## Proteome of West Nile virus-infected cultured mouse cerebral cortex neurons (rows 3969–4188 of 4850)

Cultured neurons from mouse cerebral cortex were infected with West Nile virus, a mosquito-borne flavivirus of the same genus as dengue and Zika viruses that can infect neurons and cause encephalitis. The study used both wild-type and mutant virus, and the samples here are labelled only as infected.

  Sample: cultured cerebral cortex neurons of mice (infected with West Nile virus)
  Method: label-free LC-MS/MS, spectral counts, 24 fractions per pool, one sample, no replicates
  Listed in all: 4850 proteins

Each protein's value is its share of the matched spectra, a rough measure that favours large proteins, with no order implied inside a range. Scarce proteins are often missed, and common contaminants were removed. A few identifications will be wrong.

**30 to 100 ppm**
  Aagab
  Acvr2a/Acvr2b
  Alg5
  Ano10
  Araf
  Blvrb
  Brms1l
  C3
  Cacna2d2
  Cbr3
  Cd81
  Cdh13
  Cenpe
  Cep41
  Chlsn
  Comtd1
  Coq8b
  Crabp1
  Cth
  Cuedc2
  Cxxc1
  Daxx
  Dcaf13
  Dhps
  Dhx32
  Dmd
  Dohh
  Epha3
  Eps15
  Ercc2
  Fam241b
  Foxred2
  Frrs1l
  Fzd3
  Gabpa
  Gga2
  Ggct
  Gkap1
  Gtf2h1
  Habp4
  Kdm1b
  Kiaa0513
  Man2b1
  Matcap1
  Med16
  Med29
  Mib2
  Micu2
  Mrps18b
  Nceh1
  Ncoa2
  Ndufaf3
  Nkiras2
  Ntpcr
  Palmd
  Pam16
  Parg
  Pcnt
  Pdia5
  Phactr1
  Pik3cb
  Pkn2
  Plod3
  Pold2
  Polr3b
  Ppp1r13b
  Prkdc
  Psmg2
  Ptp4a2
  Q91WE4 (UPF0729 protein C18orf32 homolog)
  Rab9b
  Rgs10
  Rgs12
  Rnf157
  Rpp38
  Rps6ka2
  Rrp1b
  Satb1/Satb2
  Scg2
  Slc12a7
  Slc25a46
  Slc7a1
  Smad1
  Smpd2
  Stk3
  Stox2
  Syt5
  Taf5
  Tbc1d4
  Tenm4
  Tet3
  Tex2
  Thada
  Trmu
  Urod
  Usp33
  Yju2
  Zscan21

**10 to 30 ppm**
  Abcb10
  Acp2
  Actr8
  Ak4
  Ankle2
  Anxa1
  Arhgef18
  Atad2
  Atrnl1
  Bace1
  Btrc/Fbxw11
  Cacul1
  Casc3
  Ccdc127
  Cenpc
  Cetn2
  Clasrp
  Clcn7
  Cmpk2
  Cnot4
  Cpne2
  Dars2
  Dctn5
  Ddx49
  Dhcr7
  Dph7
  Elf2
  Emc4
  Esyt2
  Fat3
  Fbxo11
  Fbxo3
  Fkbp9
  Fnbp1
  Fv1
  Gabarapl2
  Galk2
  Gdpgp1
  Gfm2
  Gng4
  Gnpnat1
  Gorab
  Grhpr
  Gys1
  Haghl
  Helz
  Hook2
  Itgb5
  Kat8
  Khdc4
  Klhl22
  Kmt2d
  Lamtor3
  Lcorl
  Lmbrd2
  Lpin2
  Mast4
  Mboat2
  Med25
  Mob1a/Mob1b
  Mpp1
  Mre11
  Mrpl14
  Mrps25
  Msantd4
  Myt1
  Naga
  Nelfa
  Neurod2
  Nlgn2
  Nol4
  Nubp1
  Oxa1l
  Parva
  Pbxip1
  Pcid2
  Pgs1
  Ppp1r37
  Prpf18
  Prpf39
  Psmd10
  Q8BGC1 (UPF0489 protein C5orf22 homolog)
  Q9CRC3 (UPF0235 protein C15orf40 homolog)
  Qrsl1
  Rasgrp2
  Rgs7
  Rnf31
  Sall2
  Serpine2
  Sfxn5
  Shank1
  Sike1
  Slc1a1
  Slc33a1
  Slc7a6os
  Slx4
  Smyd3
  Snrnp27
  Sox11
  Sox6
  Specc1
  Srp9
  Sumf2
  Syt7
  Tbc1d14
  Tdrd7
  Tenm1
  Tigar
  Tns3
  Topbp1
  Traf4
  Trappc13
  Tti2
  Ttll1
  Wdr19
  Xpc
  Xxylt1
  Zdhhc6
  Zfp62
  Zgpat
  Zhx1
  Znf280d